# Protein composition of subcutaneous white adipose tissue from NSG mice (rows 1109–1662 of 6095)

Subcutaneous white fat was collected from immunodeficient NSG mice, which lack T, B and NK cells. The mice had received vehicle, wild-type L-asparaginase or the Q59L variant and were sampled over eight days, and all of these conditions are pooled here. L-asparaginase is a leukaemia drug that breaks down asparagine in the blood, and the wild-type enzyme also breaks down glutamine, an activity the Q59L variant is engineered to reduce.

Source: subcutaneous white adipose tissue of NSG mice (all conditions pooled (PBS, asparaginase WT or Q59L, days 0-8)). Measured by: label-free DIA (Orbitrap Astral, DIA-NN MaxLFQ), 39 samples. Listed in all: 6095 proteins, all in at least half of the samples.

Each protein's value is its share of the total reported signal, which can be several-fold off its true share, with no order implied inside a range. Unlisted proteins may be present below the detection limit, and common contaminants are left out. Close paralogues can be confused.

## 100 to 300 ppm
gene,description
Abcd3,ATP-binding cassette sub-family D member 3
Abi3bp,ABI family member 3 binding protein
Acacb,Acetyl-CoA carboxylase 2
Acsf2,"Medium-chain acyl-CoA ligase ACSF2, mitochondrial"
Acy3,N-acyl-aromatic-L-amino acid amidohydrolase (carboxylate-forming)
Add1,Alpha-adducin
Add3,Gamma-adducin
Ahsa1,Activator of 90 kDa heat shock protein ATPase homolog 1
Aimp1,Aminoacyl tRNA synthase complex-interacting multifunctional protein 1
Akr1b10,aldose reductase
Akt2,RAC-beta serine/threonine-protein kinase
Aldh3a2,Aldehyde dehydrogenase family 3 member A2
Aldh3b1,Aldehyde dehydrogenase family 3 member B1
Ano10,Anoctamin-10
Aox1,Aldehyde oxidase 1
Apoo,MICOS complex subunit Mic26
Arf6,ADP-ribosylation factor 6
Arl3,ADP-ribosylation factor-like protein 3
Asns,Asparagine synthetase [glutamine-hydrolyzing]
Atp1b3,Sodium/potassium-transporting ATPase subunit beta-3
Bcl2l13,Bcl-2-like protein 13
Blmh,Bleomycin hydrolase
Bola1,BolA-like protein 1
Bpnt1,"3'(2'),5'-bisphosphate nucleotidase 1"
C1qtnf9,Complement C1q and tumor necrosis factor-related protein 9
Cacna1s,Voltage-dependent L-type calcium channel subunit alpha-1S
Camk1,Calcium/calmodulin-dependent protein kinase type 1
Camk2d,Calcium/calmodulin-dependent protein kinase type II subunit delta
Caprin1,Caprin-1
Cd300lg,CMRF35-like molecule 9
Cdipt,CDP-diacylglycerol--inositol 3-phosphatidyltransferase
Cfi,Complement factor I
Chmp4b,Charged multivesicular body protein 4b
Cirbp,Cold-inducible RNA-binding protein
Clpp,"ATP-dependent Clp protease proteolytic subunit, mitochondrial"
Cma1,Chymase
Col18a1,Collagen alpha-1(XVIII) chain
Copg1,Coatomer subunit gamma-1
Cops4,COP9 signalosome complex subunit 4
Coro1b,Coronin-1B
Cox6c,Cytochrome c oxidase subunit 6C
Cpne1,Copine-1
Cpsf6,Cleavage and polyadenylation specificity factor subunit 6
Creg1,Protein CREG1
Cryl1,Lambda-crystallin homolog
Csde1,Cold shock domain-containing protein E1
D2hgdh,"D-2-hydroxyglutarate dehydrogenase, mitochondrial"
Dag1,Dystroglycan 1
Dcps,m7GpppX diphosphatase
Derl1,Derlin-1
Dgat1,Diacylglycerol O-acyltransferase 1
Dglucy,"D-glutamate cyclase, mitochondrial"
Dhrs1,Dehydrogenase/reductase SDR family member 1
Dhx9,ATP-dependent RNA helicase A
Dnaja3,"DnaJ homolog subfamily A member 3, mitochondrial"
Dnajb11,DnaJ homolog subfamily B member 11
Dpp3,Dipeptidyl peptidase 3
Dpp7,Dipeptidyl peptidase 2
Echdc2,"Enoyl-CoA hydratase domain-containing protein 2, mitochondrial"
Echdc3,"Enoyl-CoA hydratase domain-containing protein 3, mitochondrial"
Ecm1,Extracellular matrix protein 1
Ehhadh,Peroxisomal bifunctional enzyme
Eif2s2,Eukaryotic translation initiation factor 2 subunit 2
Eif3a,Eukaryotic translation initiation factor 3 subunit A
Eif3d,Eukaryotic translation initiation factor 3 subunit D
Eif3f,Eukaryotic translation initiation factor 3 subunit F
Eif3g,Eukaryotic translation initiation factor 3 subunit G
Eif4g1,Eukaryotic translation initiation factor 4 gamma 1
Eloc,Elongin-C
Emc2,ER membrane protein complex subunit 2
Eml2,Echinoderm microtubule-associated protein-like 2
Epb41,Protein 4.1
Exoc5,Exocyst complex component 5
Farsb,Phenylalanine--tRNA ligase beta subunit
Fcgrt,IgG receptor FcRn large subunit p51
Fis1,Mitochondrial fission 1 protein
Fkbp3,Peptidyl-prolyl cis-trans isomerase FKBP3
Fkbp7,Peptidyl-prolyl cis-trans isomerase FKBP7
Flnc,Filamin-C
Fn3krp,Ketosamine-3-kinase
Fth1,Ferritin heavy chain
Fxr1,RNA-binding protein FXR1
Galm,Galactose mutarotase
Ganc,Neutral alpha-glucosidase C
Gars1,Glycine--tRNA ligase
Gbp2,Guanylate-binding protein 2
Gcdh,"Glutaryl-CoA dehydrogenase, mitochondrial"
Gid8,Glucose-induced degradation protein 8 homolog
Gm2a,Ganglioside GM2 activator
Gmfb,Glia maturation factor beta
Gmppb,Mannose-1-phosphate guanylyltransferase catalytic subunit beta
Gnaq,Guanine nucleotide-binding protein G(q) subunit alpha
Gnpda1,Glucosamine-6-phosphate deaminase 1
Gpd1l,Glycerol-3-phosphate dehydrogenase 1-like protein
Gpx7,Glutathione peroxidase 7
Gsdme,Gasdermin-E
Gspt1,Eukaryotic peptide chain release factor GTP-binding subunit ERF3A
H2-Q4,"Histocompatibility 2, Q region locus 4"
Hacd2,Very-long-chain (3R)-3-hydroxyacyl-CoA dehydratase 2
Hdac1,Histone deacetylase 1
Hdhd3,Haloacid dehalogenase-like hydrolase domain-containing protein 3
Hk2,Hexokinase-2
Hmgcl,"Hydroxymethylglutaryl-CoA lyase, mitochondrial"
Hnrnph2,Heterogeneous nuclear ribonucleoprotein H2
Hnrnpul2,Heterogeneous nuclear ribonucleoprotein U-like protein 2
Hsd17b11,Estradiol 17-beta-dehydrogenase 11
Hspa12b,Heat shock 70 kDa protein 12B
Htra2,"Serine protease HTRA2, mitochondrial"
Ifi204,Interferon-activable protein 204
Igfbp7,Insulin-like growth factor-binding protein 7
Inhca,Inhibitor of carbonic anhydrase
Iscu,Iron-sulfur cluster assembly enzyme ISCU
Itga2b,Integrin alpha-IIb
Itpa,Inosine triphosphate pyrophosphatase
Kank2,KN motif and ankyrin repeat domain-containing protein 2
Kank3,KN motif and ankyrin repeat domain-containing protein 3
Kars1,Lysine--tRNA ligase
Kdsr,3-ketodihydrosphingosine reductase
Krit1,Krev interaction trapped protein 1
Krt8,"Keratin, type II cytoskeletal 8"
Lars1,"Leucine--tRNA ligase, cytoplasmic"
Lgals3,Galectin-3
Lgals3bp,Galectin-3-binding protein
Lipa,Lysosomal acid lipase/cholesteryl ester hydrolase
Lpcat3,Lysophospholipid acyltransferase 5
M6pr,Cation-dependent mannose-6-phosphate receptor
Mapk1,Mitogen-activated protein kinase 1
Mapk14,Mitogen-activated protein kinase 14
Mcfd2,Multiple coagulation factor deficiency protein 2 homolog
Mcpt4,Mast cell protease 4
Mcts1,Malignant T-cell-amplified sequence 1
Mesd,LRP chaperone MESD
Mgst3,"Glutathione S-transferase 3, mitochondrial"
Mtch2,Mitochondrial carrier homolog 2
Mtdh,Protein LYRIC
Myh4,Myosin-4
Ndufb4,NADH dehydrogenase [ubiquinone] 1 beta subcomplex subunit 4
Ndufb7,NADH dehydrogenase [ubiquinone] 1 beta subcomplex subunit 7
Ndufs6,"NADH dehydrogenase [ubiquinone] iron-sulfur protein 6, mitochondrial"
Ndufv3,"NADH dehydrogenase [ubiquinone] flavoprotein 3, mitochondrial"
Nfs1,Cysteine desulfurase
Nln,"Neurolysin, mitochondrial"
Nomo1,BOS complex subunit NOMO1
Nudcd2,NudC domain-containing protein 2
Nudt2,Bis(5'-nucleosyl)-tetraphosphatase [asymmetrical]
Nudt7,Peroxisomal coenzyme A diphosphatase NUDT7
Nup93,Nuclear pore complex protein Nup93
Orm2,Alpha-1-acid glycoprotein 2
Ormdl2,ORM1-like protein 2
Ostf1,Osteoclast-stimulating factor 1
Otub1,Ubiquitin thioesterase OTUB1
Pakap,PALM2-AKAP2 fusion protein
Palld,Palladin
Paox,Peroxisomal N(1)-acetyl-spermine/spermidine oxidase
Pcnp,PEST proteolytic signal-containing nuclear protein
Pcyox1,Prenylcysteine oxidase 1
Pdcd5,Programmed cell death protein 5
Pdlim7,PDZ and LIM domain protein 7
Pepd,Xaa-Pro dipeptidase
Pfdn1,Prefoldin subunit 1
Pfkp,"ATP-dependent 6-phosphofructokinase, platelet type"
Pfn2,Profilin-2
Pgm2,Phosphopentomutase
Picalm,Phosphatidylinositol-binding clathrin assembly protein
Pitpna,Phosphatidylinositol transfer protein alpha isoform
Plgrkt,Plasminogen receptor (KT)
Plpbp,Pyridoxal phosphate homeostasis protein
Pmm2,Phosphomannomutase 2
Pmpca,Mitochondrial-processing peptidase subunit alpha
Pnpo,Pyridoxine-5'-phosphate oxidase
Podn,Podocan
Ppa2,"Inorganic pyrophosphatase 2, mitochondrial"
Ppid,Peptidyl-prolyl cis-trans isomerase D
Ppm1a,Protein phosphatase 1A
Ppp1r7,Protein phosphatase 1 regulatory subunit 7
Prep,Prolyl endopeptidase
Prpf19,Pre-mRNA-processing factor 19
Prxl2b,Prostamide/prostaglandin F synthase
Psap,Prosaposin
Psmb5,Proteasome subunit beta type-5
Psmc1,26S proteasome regulatory subunit 4
Psmd1,26S proteasome non-ATPase regulatory subunit 1
Psmd12,26S proteasome non-ATPase regulatory subunit 12
Psmd13,26S proteasome non-ATPase regulatory subunit 13
Psmd3,26S proteasome non-ATPase regulatory subunit 3
Psmd9,26S proteasome non-ATPase regulatory subunit 9
Ptgr2,Prostaglandin reductase 2
Ptgr3,Prostaglandin reductase-3
Q8WUR0,Protein C19orf12 homolog
Qki,KH domain-containing RNA-binding protein QKI
QNG1,Queuosine 5'-phosphate N-glycosylase/hydrolase
Rab21,Ras-related protein Rab-21
Rad23a,UV excision repair protein RAD23 homolog A
Rbmx,"RNA-binding motif protein, X chromosome"
Retsat,"All-trans-retinol 13,14-reductase"
Rida,2-iminobutanoate/2-iminopropanoate deaminase
Rpia,Ribose-5-phosphate isomerase
Rpl10,Large ribosomal subunit protein uL16
Rpl23,Large ribosomal subunit protein uL14
Rpl30,Large ribosomal subunit protein eL30
Rpl36,Large ribosomal subunit protein eL36
Rpl8,Large ribosomal subunit protein uL2
Rragc,Ras-related GTP-binding protein C
Ruvbl1,RuvB-like 1
Sarnp,SAP domain-containing ribonucleoprotein
Scpep1,Retinoid-inducible serine carboxypeptidase
Sec31a,Protein transport protein Sec31A
Sec61b,Protein transport protein Sec61 subunit beta
Septin9,Septin-9
Serpinb1a,Leukocyte elastase inhibitor A
Sf3b3,Splicing factor 3B subunit 3
Sfn,14-3-3 protein sigma
Sgcb,Beta-sarcoglycan
Sgce,Epsilon-sarcoglycan
Sh3gl1,Endophilin-A2
Siglec1,Sialoadhesin
Slc1a3,Excitatory amino acid transporter 1
Snap23,Synaptosomal-associated protein 23
Snrnp200,U5 small nuclear ribonucleoprotein 200 kDa helicase
Snrpg,Small nuclear ribonucleoprotein G
Snx1,Sorting nexin-1
Snx3,Sorting nexin-3
Spr,Sepiapterin reductase
Spta1,"Spectrin alpha chain, erythrocytic 1"
Ssr4,Translocon-associated protein subunit delta
Stat1,Signal transducer and activator of transcription 1
Stom,Stomatin
Strap,Serine-threonine kinase receptor-associated protein
Stt3a,Dolichyl-diphosphooligosaccharide--protein glycosyltransferase subunit STT3A
Suclg2,"Succinate--CoA ligase [GDP-forming] subunit beta, mitochondrial"
Sult1a1,Sulfotransferase 1A1
Tardbp,TAR DNA-binding protein 43
Tars1,"Threonine--tRNA ligase 1, cytoplasmic"
Tgfb1i1,Transforming growth factor beta-1-induced transcript 1 protein
Tgfbi,Transforming growth factor-beta-induced protein ig-h3
Thrsp,Thyroid hormone-inducible hepatic protein
Timm50,Mitochondrial import inner membrane translocase subunit TIM50
Timm8a1,Mitochondrial import inner membrane translocase subunit Tim8 A
Tinagl1,Tubulointerstitial nephritis antigen-like
Tln2,Talin-2
Tmed5,Transmembrane emp24 domain-containing protein 5
Tnnc2,"Troponin C, skeletal muscle"
Tppp3,Tubulin polymerization-promoting protein family member 3
Tsc22d4,TSC22 domain family protein 4
Ttll12,Tubulin--tyrosine ligase-like protein 12
Txndc12,Thioredoxin domain-containing protein 12
Uap1,UDP-N-acetylhexosamine pyrophosphorylase
Ubqln2,Ubiquilin-2
Ugt1a7,UDP-glucuronosyltransferase 1A7
Umps,Uridine 5'-monophosphate synthase
Upf1,Regulator of nonsense transcripts 1
Uqcrq,Cytochrome b-c1 complex subunit 8
Vapb,Vesicle-associated membrane protein-associated protein B
Vps4b,Vacuolar protein sorting-associated protein 4B
Washc5,WASH complex subunit 5
Xpnpep1,Xaa-Pro aminopeptidase 1
Yars1,"Tyrosine--tRNA ligase, cytoplasmic"

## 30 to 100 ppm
symbol,description
Abce1,ATP-binding cassette sub-family E member 1
Abcf1,ATP-binding cassette sub-family F member 1
Acbd5,Acyl-CoA-binding domain-containing protein 5
Acot13,Acyl-coenzyme A thioesterase 13
Acot9,"Acyl-coenzyme A thioesterase 9, mitochondrial"
Acss3,"Acyl-CoA synthetase short-chain family member 3, mitochondrial"
Adsl,Adenylosuccinate lyase
Adss2,Adenylosuccinate synthetase isozyme 2
Afdn,Afadin
Afg3l2,Mitochondrial inner membrane m-AAA protease component AFG3L2
Agl,Glycogen debranching enzyme
Agpat1,1-acyl-sn-glycerol-3-phosphate acyltransferase alpha
Agpat3,1-acyl-sn-glycerol-3-phosphate acyltransferase gamma
Agt,Angiotensinogen
Ahcyl2,Putative adenosylhomocysteinase 3
Akr7a2,Aflatoxin B1 aldehyde reductase member 2
Alg5,Dolichyl-phosphate beta-glucosyltransferase
Ank1,Ankyrin-1
Ap3s1,AP-3 complex subunit sigma-1
Api5,Apoptosis inhibitor 5
Apip,Methylthioribulose-1-phosphate dehydratase
Apod,Apolipoprotein D
Appl1,DCC-interacting protein 13-alpha
Aprt,Adenine phosphoribosyltransferase
Arhgap1,Rho GTPase-activating protein 1
Asl,Argininosuccinate lyase
Atg3,Ubiquitin-like-conjugating enzyme ATG3
Atp2b1,Plasma membrane calcium-transporting ATPase 1
Atp2b4,Plasma membrane calcium-transporting ATPase 4
Atp6v0d1,V-type proton ATPase subunit d 1
Atp6v1h,V-type proton ATPase subunit H
BC034090,cDNA sequence BC034090
Bpgm,Bisphosphoglycerate mutase
Btf3,Transcription factor BTF3
Bzw1,eIF5-mimic protein 2
C1qa,Complement C1q subcomponent subunit A
C4bpa,C4b-binding protein
C8b,Complement component C8 beta chain
Cab39,Calcium-binding protein 39
Cacybp,Calcyclin-binding protein
Capg,Macrophage-capping protein
Capn1,Calpain-1 catalytic subunit
Casp3,Caspase-3
Cbr4,3-oxoacyl-[acyl-carrier-protein] reductase
Cdh5,Cadherin-5
Chmp3,Charged multivesicular body protein 3
Cisd2,CDGSH iron-sulfur domain-containing protein 2
Ckap4,Cytoskeleton-associated protein 4
Clint1,Clathrin interactor 1
Cluh,Clustered mitochondria protein homolog
Cnp,"2',3'-cyclic-nucleotide 3'-phosphodiesterase"
Cog6,Conserved oligomeric Golgi complex subunit 6
Col6a5,Collagen alpha-5(VI) chain
Col6a6,Collagen alpha-6(VI) chain
Cops3,COP9 signalosome complex subunit 3
Cops5,COP9 signalosome complex subunit 5
Cops6,COP9 signalosome complex subunit 6
Cpn2,Carboxypeptidase N subunit 2
Crkl,Crk-like protein
Csnk2a1,Casein kinase II subunit alpha
Cspg4,Chondroitin sulfate proteoglycan 4
Ctnnal1,Alpha-catulin
Cul4a,Cullin-4A
Dbnl,Drebrin-like protein
Dctn1,Dynactin subunit 1
Ddx1,ATP-dependent RNA helicase DDX1
Ddx19a,ATP-dependent RNA helicase DDX19A
Ddx3x,ATP-dependent RNA helicase DDX3X
Denr,Density-regulated protein
Dnajb4,DnaJ homolog subfamily B member 4
Dnm1,Dynamin-1
Dpm1,Dolichol-phosphate mannosyltransferase subunit 1
Dtd1,D-aminoacyl-tRNA deacylase 1
Dync1li1,Cytoplasmic dynein 1 light intermediate chain 1
Eea1,Early endosome antigen 1
Eftud2,116 kDa U5 small nuclear ribonucleoprotein component
Eif3c,Eukaryotic translation initiation factor 3 subunit C
Eif3e,Eukaryotic translation initiation factor 3 subunit E
Eif3h,Eukaryotic translation initiation factor 3 subunit H
Eif4a3,Eukaryotic initiation factor 4A-III
Eif4ebp1,Eukaryotic translation initiation factor 4E-binding protein 1
Emc1,ER membrane protein complex subunit 1
Emc4,ER membrane protein complex subunit 4
Enpep,Glutamyl aminopeptidase
Entpd2,Ectonucleoside triphosphate diphosphohydrolase 2
Epb42,Protein 4.2
Erap1,Endoplasmic reticulum aminopeptidase 1
Ergic1,Endoplasmic reticulum-Golgi intermediate compartment protein 1
Ermp1,Endoplasmic reticulum metallopeptidase 1
Ethe1,"Persulfide dioxygenase ETHE1, mitochondrial"
Evpl,Envoplakin
F11r,Junctional adhesion molecule A
F12,Coagulation factor XII
Fam136a,Protein FAM136A
Farsa,Phenylalanine--tRNA ligase alpha subunit
Fech,"Ferrochelatase, mitochondrial"
Fkbp4,Peptidyl-prolyl cis-trans isomerase FKBP4
Fkbp5,Peptidyl-prolyl cis-trans isomerase FKBP5
Flot2,Flotillin-2
Fmo2,Dimethylaniline monooxygenase [N-oxide-forming] 2
Frem2,FRAS1-related extracellular matrix protein 2
Galk1,Galactokinase
Gba1,Lysosomal acid glucosylceramidase
Gchfr,GTP cyclohydrolase 1 feedback regulatory protein
Gclc,Glutamate--cysteine ligase catalytic subunit
Gga1,ADP-ribosylation factor-binding protein GGA1
Ggt5,Glutathione hydrolase 5 proenzyme
Glb1l2,Beta-galactosidase-1-like protein 2
Gmds,"GDP-mannose 4,6 dehydratase"
Gmps,GMP synthase [glutamine-hydrolyzing]
Gnpda2,Glucosamine-6-phosphate deaminase 2
Got1,"Aspartate aminotransferase, cytoplasmic"
Gpat4,Glycerol-3-phosphate acyltransferase 4
Gys1,"Glycogen [starch] synthase, muscle"
H1-1,Histone H1.1
Hacl1,2-hydroxyacyl-CoA lyase 1
Hagh,"Hydroxyacylglutathione hydrolase, mitochondrial"
Hexb,Beta-hexosaminidase subunit beta
Hexim1,Protein HEXIM1
Hm13,Signal peptide peptidase
Hmox2,Heme oxygenase 2
Hnmt,Histamine N-methyltransferase
Hnrnpdl,Heterogeneous nuclear ribonucleoprotein D-like
Hnrnpr,Heterogeneous nuclear ribonucleoprotein Q
Hsph1,Heat shock protein 105 kDa
Htatip2,Protein HTATIP2
Icam1,Intercellular adhesion molecule 1
Ide,Insulin-degrading enzyme
Ilf2,Interleukin enhancer-binding factor 2
Impdh2,Inosine-5'-monophosphate dehydrogenase 2
Ipo5,Importin-5
Isca2,"Iron-sulfur cluster assembly 2 homolog, mitochondrial"
Kgd4,Alpha-ketoglutarate dehydrogenase component 4
Kif13b,Kinesin family member 13B
Kif5b,Kinesin-1 heavy chain
Klc2,Kinesin light chain 2
Kpna3,Importin subunit alpha-4
Kras,GTPase KRas
Kyat3,Kynurenine--oxoglutarate transaminase 3
Lamtor1,Ragulator complex protein LAMTOR1
Letm1,Mitochondrial proton/calcium exchanger protein
Lgmn,Legumain
Lrpprc,"Leucine-rich PPR motif-containing protein, mitochondrial"
Lsm8,U6 snRNA-associated Sm-like protein LSm8
Ltc4s,Leukotriene C4 synthase
Macroh2a2,Core histone macro-H2A.2
Map1a,Microtubule-associated protein 1A
Map1s,Microtubule-associated protein 1S
Map2k2,Dual specificity mitogen-activated protein kinase kinase 2
Mapk3,Mitogen-activated protein kinase 3
Marcksl1,MARCKS-related protein
Mbl1,Mannose-binding protein A
Mdp1,Magnesium-dependent phosphatase 1
Mecp2,Methyl-CpG-binding protein 2
Mgl2,Macrophage galactose N-acetyl-galactosamine specific lectin 2
Mlycd,"Malonyl-CoA decarboxylase, mitochondrial"
Mpdu1,Mannose-P-dolichol utilization defect 1 protein
Mthfd1,"C-1-tetrahydrofolate synthase, cytoplasmic"
Mtnd1,NADH-ubiquinone oxidoreductase chain 1
Mtnd4,NADH-ubiquinone oxidoreductase chain 4
Mtpn,Myotrophin
Mtx1,Metaxin-1
Mxra8,Matrix remodeling-associated protein 8
Mycbp,c-Myc-binding protein
Myh1,Myosin-1
Myo1b,Unconventional myosin-Ib
Myof,Myoferlin
Nagk,N-acetyl-D-glucosamine kinase
Nars1,"Asparagine--tRNA ligase, cytoplasmic"
Naxd,ATP-dependent (S)-NAD(P)H-hydrate dehydratase
Neb,Nebulin
Necap2,Adaptin ear-binding coat-associated protein 2
Nenf,Neudesin
Nherf2,Na(+)/H(+) exchange regulatory cofactor NHE-RF2
Nif3l1,NIF3-like protein 1
Ninl,Ninein-like protein
Nipsnap3b,Protein NipSnap homolog 3B
Nit2,Omega-amidase NIT2
Nkapd1,NKAP domain containing 1
Nos3,Nitric oxide synthase 3
Nudt12,NAD-capped RNA hydrolase NUDT12
Numa1,Nuclear mitotic apparatus protein 1
Opa1,"Dynamin-like GTPase OPA1, mitochondrial"
Oxsr1,Serine/threonine-protein kinase OSR1
Paics,Bifunctional phosphoribosylaminoimidazole carboxylase/phosphoribosylaminoimidazole succinocarboxamide synthetase
Papss1,Bifunctional 3'-phosphoadenosine 5'-phosphosulfate synthase 1
Parva,Alpha-parvin
Pcmt1,Protein-L-isoaspartate(D-aspartate) O-methyltransferase
Pcolce,Procollagen C-endopeptidase enhancer 1
Pdap1,28 kDa heat- and acid-stable phosphoprotein
Pdcd6ip,Programmed cell death 6-interacting protein
Pex3,Peroxisomal biogenesis factor 3
Pfas,Phosphoribosylformylglycinamidine synthase
Pfdn2,Prefoldin subunit 2
Pgam2,Phosphoglycerate mutase 2
Pgm5,Phosphoglucomutase-like protein 5
Phyhd1,Phytanoyl-CoA dioxygenase domain-containing protein 1
Pigt,GPI-anchor transamidase component PIGT
Pik3cg,"Phosphatidylinositol 4,5-bisphosphate 3-kinase catalytic subunit gamma isoform"
Pitpnb,Phosphatidylinositol transfer protein beta isoform
Pla2g15,Lysosomal phospholipase A and acyltransferase
Plaa,Phospholipase A-2-activating protein
Plcd1,"1-phosphatidylinositol 4,5-bisphosphate phosphodiesterase delta-1"
Pld4,5'-3' exonuclease PLD4
Plod3,Multifunctional procollagen lysine hydroxylase and glycosyltransferase LH3
Plpp3,Phospholipid phosphatase 3
Ppl,Periplakin
Ppp1r12a,Protein phosphatase 1 regulatory subunit 12A
Ppp2r2a,Serine/threonine-protein phosphatase 2A 55 kDa regulatory subunit B alpha isoform
Prmt1,Protein arginine N-methyltransferase 1
Psd4,PH and SEC7 domain-containing protein 4
Psip1,PC4 and SFRS1-interacting protein
Psmb9,Proteasome subunit beta type-9
Psmc6,26S proteasome regulatory subunit 10B
Psmd5,26S proteasome non-ATPase regulatory subunit 5
Ptgs1,Prostaglandin G/H synthase 1
Ptpn11,Tyrosine-protein phosphatase non-receptor type 11
Puf60,Poly(U)-binding-splicing factor PUF60
Rab32,Ras-related protein Rab-32
Rab3gap1,Rab3 GTPase-activating protein catalytic subunit
Rab9a,Ras-related protein Rab-9A
Rap1gds1,Rap1 GTPase-GDP dissociation stimulator 1
Rbms1,"RNA-binding motif, single-stranded-interacting protein 1"
Rbp4,Retinol-binding protein 4
Rbpms,RNA-binding protein with multiple splicing
Rcn1,Reticulocalbin-1
Rhoa,Transforming protein RhoA
Rmdn1,Regulator of microtubule dynamics protein 1
Rnps1,RNA-binding protein with serine-rich domain 1
Rpl27,Large ribosomal subunit protein eL27
Rps20,Small ribosomal subunit protein uS10
Rraga,Ras-related GTP-binding protein A
Rras2,Ras-related protein R-Ras2
Rtcb,RNA-splicing ligase RtcB homolog
RTRAF,"RNA transcription, translation and transport factor protein"
Ruvbl2,RuvB-like 2
S100a4,Protein S100-A4
Sae1,SUMO-activating enzyme subunit 1
Sbds,Ribosome maturation protein SBDS
Scarb2,Lysosome membrane protein 2
Sec23a,Protein transport protein Sec23A
Sec61a1,Protein transport protein Sec61 subunit alpha isoform 1
Serpinb9,Leukocyte elastase inhibitor
Serpind1,Heparin cofactor 2
Sf3b2,Splicing factor 3B subunit 2
Sfxn3,Sideroflexin-3
Slc25a20,Mitochondrial carnitine/acylcarnitine carrier protein
Slc2a4,"Solute carrier family 2, facilitated glucose transporter member 4"
Slc43a1,Large neutral amino acids transporter small subunit 3
Smpd2,Sphingomyelin phosphodiesterase 2
Snrpa1,U2 small nuclear ribonucleoprotein A'
Snrpd1,Small nuclear ribonucleoprotein Sm D1
Sntb2,Beta-2-syntrophin
Snu13,NHP2-like protein 1
Snx9,Sorting nexin-9
Sp100,Nuclear autoantigen Sp-100
Spcs1,Signal peptidase complex subunit 1
Sra1,Steroid receptor RNA activator 1
Ssb,Lupus La protein homolog
Stoml2,"Stomatin-like protein 2, mitochondrial"
Sts,Steryl-sulfatase
Stt3b,Dolichyl-diphosphooligosaccharide--protein glycosyltransferase subunit STT3B
Stxbp3,Syntaxin-binding protein 3
Syap1,Synapse-associated protein 1
Tfg,TFG protein
Thrap3,Thyroid hormone receptor-associated protein 3
Thy1,Thy-1 membrane glycoprotein
Timm44,Mitochondrial import inner membrane translocase subunit TIM44
Tjp1,Tight junction protein 1
Tm9sf1,Transmembrane 9 superfamily member 1
Tm9sf4,Transmembrane 9 superfamily member 4
Tmed4,Transmembrane emp24 domain-containing protein 4
Tmlhe,"Trimethyllysine dioxygenase, mitochondrial"
Tmx2,Thioredoxin-related transmembrane protein 2
Tollip,Toll-interacting protein
Tomm40,Mitochondrial import receptor subunit TOM40 homolog
Tomm70,Mitochondrial import receptor subunit TOM70
Tpp2,Tripeptidyl-peptidase 2
Trarg1,Trafficking regulator of GLUT4 1
Ttc38,Tetratricopeptide repeat protein 38
Ttn,Titin
Tubb6,Tubulin beta-6 chain
Txnrd1,"Thioredoxin reductase 1, cytoplasmic"
U2af2,Splicing factor U2AF 65 kDa subunit
Ube2m,NEDD8-conjugating enzyme Ubc12
Ubqln1,Ubiquilin-1
Uchl3,Ubiquitin carboxyl-terminal hydrolase isozyme L3
Uck1,Uridine-cytidine kinase 1
Upk3b,Uroplakin-3b
Uso1,General vesicular transport factor p115
Vamp8,Vesicle-associated membrane protein 8
Vcam1,Vascular cell adhesion protein 1
Vma21,Vacuolar ATPase assembly integral membrane protein Vma21
Vps25,Vacuolar protein-sorting-associated protein 25
Vwa8,von Willebrand factor A domain-containing protein 8
Wasf2,Actin-binding protein WASF2
Znf207,BUB3-interacting and GLEBS motif-containing protein ZNF207